**Rattus norvegicus Spag16 (Spag16 protein) [F1M3E0]**

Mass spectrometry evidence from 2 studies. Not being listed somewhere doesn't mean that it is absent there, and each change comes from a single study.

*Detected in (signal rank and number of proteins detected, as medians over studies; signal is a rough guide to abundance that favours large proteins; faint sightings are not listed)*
* spermatids: rank 1100 of 4200 (1 study)
* spermatocytes: rank 1300 of 4300 (1 study)
* testis: rank 1700 of 5600 (1 study)

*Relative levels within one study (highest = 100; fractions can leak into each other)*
* testis 100

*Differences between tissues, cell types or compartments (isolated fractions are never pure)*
* testis vs kidney [Rattus norvegicus]: quantified only in testis (n=4)